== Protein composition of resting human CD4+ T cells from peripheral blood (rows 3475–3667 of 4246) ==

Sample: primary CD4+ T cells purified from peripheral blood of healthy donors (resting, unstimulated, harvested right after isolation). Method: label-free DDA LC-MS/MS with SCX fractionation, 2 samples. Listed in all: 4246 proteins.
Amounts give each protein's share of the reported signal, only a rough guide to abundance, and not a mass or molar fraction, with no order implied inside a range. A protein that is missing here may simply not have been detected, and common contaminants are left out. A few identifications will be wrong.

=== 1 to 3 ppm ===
ABT1_HUMANActivatorofbasaltranscription1 (Activator of basal transcription 1); ACD_HUMANAdrenocorticaldysplasiaproteinh (Adrenocortical dysplasia protein homolog); ACOX1_HUMANPeroxisomalacyl-coenzymeAoxid (Peroxisomal acyl-coenzyme A oxidase 1); ACSF2_HUMANAcyl-CoAsynthetasefamilymembe (Acyl-CoA synthetase family member 2, mitochondrial); ACSL5_HUMANLong-chain-fatty-acid--CoAlig (Long-chain-fatty-acid--CoA ligase 5); AK17A_HUMANA-kinaseanchorprotein17A (A-kinase anchor protein 17A); Aladin; ANXA3_HUMANAnnexinA3 (Annexin A3); ARFG3_HUMANADP-ribosylationfactorGTPase- (ADP-ribosylation factor GTPase-activating protein 3); ARMC1_HUMANArmadillorepeat-containingpro (Armadillo repeat-containing protein 1); ARP10_HUMANActin-relatedprotein10 (Actin-related protein 10); ASCC2_HUMANActivatingsignalcointegrator1 (Activating signal cointegrator 1 complex subunit 2); ASF1A_HUMANHistonechaperoneASF1A (Histone chaperone ASF1A); Ataxin-3; ATG7_HUMANUbiquitin-likemodifier-activat (Ubiquitin-like modifier-activating enzyme ATG7); BASP1_HUMANBrainacidsolubleprotein1 (Brain acid soluble protein 1); BCL10_HUMANB-celllymphoma/leukemia10 (B-cell lymphoma/leukemia 10); BOLA1_HUMANBolA-likeprotein1 (BolA-like protein 1); BORC5_HUMANBLOC-1-relatedcomplexsubunit5 (BLOC-1-related complex subunit 5); BPHL_HUMANValacyclovirhydrolase (Valacyclovir hydrolase); BPI_HUMANBactericidalpermeability-increa (Bactericidal permeability-increasing protein); BPTF_HUMANNucleosome-remodelingfactorsub (Nucleosome-remodeling factor subunit BPTF); C43BP_HUMANCollagentypeIValpha-3-binding (Collagen type IV alpha-3-binding protein); CC137_HUMANCoiled-coildomain-containingp (Coiled-coil domain-containing protein 137); CCD12_HUMANCoiled-coildomain-containingp (Coiled-coil domain-containing protein 12).
CD82_HUMANCD82antigen (CD82 antigen); CE170_HUMANCentrosomalproteinof170kDa (Centrosomal protein of 170 kDa); CENPC_HUMANCentromereproteinC (Centromere protein C); Centrobin; CH033_HUMANUPF0488proteinC8orf33 (UPF0488 protein C8orf33); CHD2_HUMANChromodomain-helicase-DNA-bind (Chromodomain-helicase-DNA-binding protein 2); CIB1_HUMANCalciumandintegrin-bindingprot (Calcium and integrin-binding protein 1); CMTD1_HUMANCatecholO-methyltransferasedo (Catechol O-methyltransferase domain-containing protein 1); CNPY4_HUMANProteincanopyhomolog4 (Protein canopy homolog 4); CO040_HUMANUPF0235proteinC15orf40 (UPF0235 protein C15orf40); COQ5_HUMAN2-methoxy-6-polyprenyl-1 (2-methoxy-6-polyprenyl-1,4-benzoquinol methylase, mitochondrial); Cyclin-L1; Cyclin-Y; DCMC_HUMANMalonyl-CoAdecarboxylase (Malonyl-CoA decarboxylase, mitochondrial); DHB7_HUMAN3-keto-steroidreductase (3-keto-steroid reductase); DIEXF_HUMANDigestiveorganexpansionfactor (Digestive organ expansion factor homolog); DMAP1_HUMANDNAmethyltransferase1-associa (DNA methyltransferase 1-associated protein 1); DPOD2_HUMANDNApolymerasedeltasubunit2 (DNA polymerase delta subunit 2); DSN1_HUMANKinetochore-associatedproteinD (Kinetochore-associated protein DSN1 homolog); ECHD2_HUMANEnoyl-CoAhydratasedomain-cont (Enoyl-CoA hydratase domain-containing protein 2, mitochondrial); Embigin; EMC2_HUMANERmembraneproteincomplexsubuni (ER membrane protein complex subunit 2); ERCC3_HUMANGeneraltranscriptionandDNArep (General transcription and DNA repair factor IIH helicase subunit XPB); Exportin-6; F16B1_HUMANProteinFAM160B1 (Protein FAM160B1).
FRIL_HUMANFerritinlightchain (Ferritin light chain); GAMT_HUMANGuanidinoacetateN-methyltransf (Guanidinoacetate N-methyltransferase); GGYF1_HUMANGRB10-interactingGYFprotein1 (GRB10-interacting GYF protein 1); GLCNE_HUMANBifunctionalUDP-N-acetylgluco (Bifunctional UDP-N-acetylglucosamine 2-epimerase/N-acetylmannosamine kinase); GNAQ_HUMANGuaninenucleotide-bindingprote (Guanine nucleotide-binding protein G(q) subunit alpha); GOGA2_HUMANGolginsubfamilyAmember2 (Golgin subfamily A member 2); GPAM1_HUMANGPALPPmotifs-containingprotei (GPALPP motifs-containing protein 1); GRSF1_HUMANG-richsequencefactor1 (G-rich sequence factor 1); GTPB6_HUMANPutativeGTP-bindingprotein6 (Putative GTP-binding protein 6); H3BN57 (Biogenesis of lysosome-related organelles complex 1 subunit 5); HABP4_HUMANIntracellularhyaluronan-bindi (Intracellular hyaluronan-binding protein 4); HAKAI_HUMANE3ubiquitin-proteinligaseHaka (E3 ubiquitin-protein ligase Hakai); HDAC7_HUMANHistonedeacetylase7 (Histone deacetylase 7); HIG2A_HUMANHIG1domainfamilymember2A (HIG1 domain family member 2A, mitochondrial); HIKES_HUMANProteinHikeshi (Protein Hikeshi); HIRP3_HUMANHIRA-interactingprotein3 (HIRA-interacting protein 3); IKKE_HUMANInhibitorofnuclearfactorkappa- (Inhibitor of nuclear factor kappa-B kinase subunit epsilon); ILVBL_HUMANAcetolactatesynthase-likeprot (Acetolactate synthase-like protein); ING1_HUMANInhibitorofgrowthprotein1 (Inhibitor of growth protein 1); INT4_HUMANIntegratorcomplexsubunit4 (Integrator complex subunit 4); KDM5A_HUMANLysine-specificdemethylase5A (Lysine-specific demethylase 5A); L2HDH_HUMANL-2-hydroxyglutaratedehydroge (L-2-hydroxyglutarate dehydrogenase, mitochondrial); LACB2_HUMANEndoribonucleaseLACTB2 (Endoribonuclease LACTB2); LNP_HUMANEndoplasmicreticulumjunctionfor (Endoplasmic reticulum junction formation protein lunapark); LOX5_HUMANArachidonate5-lipoxygenase (Arachidonate 5-lipoxygenase).
M3K4_HUMANMitogen-activatedproteinkinase (Mitogen-activated protein kinase kinase kinase 4); MAZ_HUMANMyc-associatedzincfingerprotein (Myc-associated zinc finger protein); MCM7_HUMANDNAreplicationlicensingfactorM (DNA replication licensing factor MCM7); MGDP1_HUMANMagnesium-dependentphosphatas (Magnesium-dependent phosphatase 1); MGST2_HUMANMicrosomalglutathioneS-transf (Microsomal glutathione S-transferase 2); MINK1_HUMANMisshapen-likekinase1 (Misshapen-like kinase 1); MINT_HUMANMsx2-interactingprotein (Msx2-interacting protein); MIS12_HUMANProteinMIS12homolog (Protein MIS12 homolog); MITD1_HUMANMITdomain-containingprotein1 (MIT domain-containing protein 1); MK09_HUMANMitogen-activatedproteinkinase (Mitogen-activated protein kinase 9); MOT1_HUMANMonocarboxylatetransporter1 (Monocarboxylate transporter 1); MPH6_HUMANM-phasephosphoprotein6 (M-phase phosphoprotein 6); MRM3_HUMANrRNAmethyltransferase3 (rRNA methyltransferase 3, mitochondrial); MROH1_HUMANMaestroheat-likerepeat-contai (Maestro heat-like repeat-containing protein family member 1); NCOA7_HUMANNuclearreceptorcoactivator7 (Nuclear receptor coactivator 7); NDRG2_HUMANProteinNDRG2 (Protein NDRG2); NEMP1_HUMANNuclearenvelopeintegralmembra (Nuclear envelope integral membrane protein 1); NGLY1_HUMANPeptide-N(4)-(N-acetyl-beta-g (Peptide-N(4)-(N-acetyl-beta-glucosaminyl)asparagine amidase); NKAP_HUMANNF-kappa-B-activatingprotein (NF-kappa-B-activating protein); NKTR_HUMANNK-tumorrecognitionprotein (NK-tumor recognition protein); NMD3_HUMAN60SribosomalexportproteinNMD3 (60S ribosomal export protein NMD3); NR2C2_HUMANNuclearreceptorsubfamily2grou (Nuclear receptor subfamily 2 group C member 2); NSL1_HUMANKinetochore-associatedproteinN (Kinetochore-associated protein NSL1 homolog); ORC2_HUMANOriginrecognitioncomplexsubuni (Origin recognition complex subunit 2); ORC4_HUMANOriginrecognitioncomplexsubuni (Origin recognition complex subunit 4).
OSBL9_HUMANOxysterol-bindingprotein-rela (Oxysterol-binding protein-related protein 9); Paraplegin; PATL1_HUMANProteinPAT1homolog1 (Protein PAT1 homolog 1); PCCA_HUMANPropionyl-CoAcarboxylasealphac (Propionyl-CoA carboxylase alpha chain, mitochondrial); PCCB_HUMANPropionyl-CoAcarboxylasebetach (Propionyl-CoA carboxylase beta chain, mitochondrial); PELO_HUMANProteinpelotahomolog (Protein pelota homolog); Pericentrin; PGTB2_HUMANGeranylgeranyltransferasetype (Geranylgeranyl transferase type-2 subunit beta); PHF14_HUMANPHDfingerprotein14 (PHD finger protein 14); PHS_HUMANPterin-4-alpha-carbinolaminedeh (Pterin-4-alpha-carbinolamine dehydratase); PKHF2_HUMANPleckstrinhomologydomain-cont (Pleckstrin homology domain-containing family F member 2); PLCL1_HUMANInactivephospholipaseC-likepr (Inactive phospholipase C-like protein 1); PO2F1_HUMANPOUdomain (POU domain, class 2, transcription factor 1); PP1RA_HUMANSerine/threonine-proteinphosp (Serine/threonine-protein phosphatase 1 regulatory subunit 10); PP4P1_HUMANType1phosphatidylinositol4 (Type 1 phosphatidylinositol 4,5-bisphosphate 4-phosphatase); PSMG2_HUMANProteasomeassemblychaperone2 (Proteasome assembly chaperone 2); QORL1_HUMANQuinoneoxidoreductase-likepro (Quinone oxidoreductase-like protein 1); QPCTL_HUMANGlutaminyl-peptidecyclotransf (Glutaminyl-peptide cyclotransferase-like protein); QSPP_HUMANQueuosinesalvageprotein (Queuosine salvage protein); QTRT2_HUMANQueuinetRNA-ribosyltransferas (Queuine tRNA-ribosyltransferase accessory subunit 2); RAB43_HUMANRas-relatedproteinRab-43 (Ras-related protein Rab-43); RAB5A_HUMANRas-relatedproteinRab-5A (Ras-related protein Rab-5A); RABEK_HUMANRab9effectorproteinwithkelchm (Rab9 effector protein with kelch motifs); RABX5_HUMANRab5GDP/GTPexchangefactor (Rab5 GDP/GTP exchange factor); Radixin.
RASN_HUMANGTPaseNRas; RBL2B_HUMANRab-likeprotein2B (Rab-like protein 2B); RBM6_HUMANRNA-bindingprotein6 (RNA-binding protein 6); RCN2_HUMANReticulocalbin-2 (Reticulocalbin-2); REL_HUMANProto-oncogenec-Rel (Proto-oncogene c-Rel); RERE_HUMANArginine-glutamicaciddipeptide (Arginine-glutamic acid dipeptide repeats protein); RFX5_HUMANDNA-bindingproteinRFX5 (DNA-binding protein RFX5); RHG27_HUMANRhoGTPase-activatingprotein27 (Rho GTPase-activating protein 27); RIR2_HUMANRibonucleoside-diphosphateredu (Ribonucleoside-diphosphate reductase subunit M2); RM09_HUMAN39SribosomalproteinL9 (39S ribosomal protein L9, mitochondrial); RM18_HUMAN39SribosomalproteinL18 (39S ribosomal protein L18, mitochondrial); RM28_HUMAN39SribosomalproteinL28 (39S ribosomal protein L28, mitochondrial); RMD1_HUMANRegulatorofmicrotubuledynamics (Regulator of microtubule dynamics protein 1); RPA2_HUMANDNA-directedRNApolymeraseIsubu (DNA-directed RNA polymerase I subunit RPA2); RPA43_HUMANDNA-directedRNApolymeraseIsub (DNA-directed RNA polymerase I subunit RPA43); RPC1_HUMANDNA-directedRNApolymeraseIIIsu (DNA-directed RNA polymerase III subunit RPC1); RPP40_HUMANRibonucleasePproteinsubunitp4 (Ribonuclease P protein subunit p40); RSRC2_HUMANArginine/serine-richcoiled-co (Arginine/serine-rich coiled-coil protein 2); RT10_HUMAN28SribosomalproteinS10 (28S ribosomal protein S10, mitochondrial); RT26_HUMAN28SribosomalproteinS26 (28S ribosomal protein S26, mitochondrial); SAS10_HUMANSomethingaboutsilencingprotei (Something about silencing protein 10); SC24A_HUMANProteintransportproteinSec24A (Protein transport protein Sec24A); SELW_HUMANSelenoproteinW (Selenoprotein W); Sestrin-3; Sharpin.
SMAD4_HUMANMothersagainstdecapentaplegic (Mothers against decapentaplegic homolog 4); SNR27_HUMANU4/U6.U5smallnuclearribonucle (U4/U6.U5 small nuclear ribonucleoprotein 27 kDa protein); SNTB1_HUMANBeta-1-syntrophin (Beta-1-syntrophin); SOSSC_HUMANSOSScomplexsubunitC (SOSS complex subunit C); SP30L_HUMANHistonedeacetylasecomplexsubu (Histone deacetylase complex subunit SAP30L); SPT13_HUMANSpermatogenesis-associatedpro (Spermatogenesis-associated protein 13); SPTC1_HUMANSerinepalmitoyltransferase1 (Serine palmitoyltransferase 1); SRA1_HUMANSteroidreceptorRNAactivator1 (Steroid receptor RNA activator 1); SYEM_HUMANProbableglutamate--tRNAligase (Probable glutamate--tRNA ligase, mitochondrial); SYNRG_HUMANSynergingamma (Synergin gamma); T2H2L_HUMANGeneraltranscriptionfactorIIH (General transcription factor IIH subunit 2-like protein); TAF6L_HUMANTAF6-likeRNApolymeraseIIp300/ (TAF6-like RNA polymerase II p300/CBP-associated factor-associated factor 65 kDa subunit 6L); TAP26_HUMANThyroidtranscriptionfactor1-a (Thyroid transcription factor 1-associated protein 26); TF3C5_HUMANGeneraltranscriptionfactor3Cp (General transcription factor 3C polypeptide 5); TGO1_HUMANTransportandGolgiorganizationp (Transport and Golgi organization protein 1 homolog); THNS1_HUMANThreoninesynthase-like1 (Threonine synthase-like 1); THUM3_HUMANTHUMPdomain-containingprotein (THUMP domain-containing protein 3); TLE3_HUMANTransducin-likeenhancerprotein (Transducin-like enhancer protein 3); TM245_HUMANTransmembraneprotein245 (Transmembrane protein 245); TNI3K_HUMANSerine/threonine-proteinkinas (Serine/threonine-protein kinase TNNI3K); TNR6_HUMANTumornecrosisfactorreceptorsup (Tumor necrosis factor receptor superfamily member 6); Torsin-1A; Torsin-2A; TPC11_HUMANTraffickingproteinparticlecom (Trafficking protein particle complex subunit 11); TRAM1_HUMANTranslocatingchain-associated (Translocating chain-associated membrane protein 1).
TREX1_HUMANThree-primerepairexonuclease1 (Three-prime repair exonuclease 1); TRMB_HUMANtRNA(guanine-N(7)-)-methyltran (tRNA (guanine-N(7)-)-methyltransferase); TTC9C_HUMANTetratricopeptiderepeatprotei (Tetratricopeptide repeat protein 9C); TXND9_HUMANThioredoxindomain-containingp (Thioredoxin domain-containing protein 9); UBE4B_HUMANUbiquitinconjugationfactorE4B (Ubiquitin conjugation factor E4 B); UBFD1_HUMANUbiquitindomain-containingpro (Ubiquitin domain-containing protein UBFD1); UBP19_HUMANUbiquitincarboxyl-terminalhyd (Ubiquitin carboxyl-terminal hydrolase 19); UBR7_HUMANPutativeE3ubiquitin-proteinlig (Putative E3 ubiquitin-protein ligase UBR7); UCKL1_HUMANUridine-cytidinekinase-like1 (Uridine-cytidine kinase-like 1); UQCC1_HUMANUbiquinol-cytochrome-creducta (Ubiquinol-cytochrome-c reductase complex assembly factor 1); UXT_HUMANProteinUXT (Protein UXT); VKORL_HUMANVitaminKepoxidereductasecompl (Vitamin K epoxide reductase complex subunit 1-like protein 1); VPS25_HUMANVacuolarprotein-sorting-assoc (Vacuolar protein-sorting-associated protein 25); WDR48_HUMANWDrepeat-containingprotein48 (WD repeat-containing protein 48); XRP2_HUMANProteinXRP2 (Protein XRP2); ZFP91_HUMANE3ubiquitin-proteinligaseZFP9 (E3 ubiquitin-protein ligase ZFP91); ZFX_HUMANZincfingerX-chromosomalprotein (Zinc finger X-chromosomal protein); ZN787_HUMANZincfingerprotein787 (Zinc finger protein 787).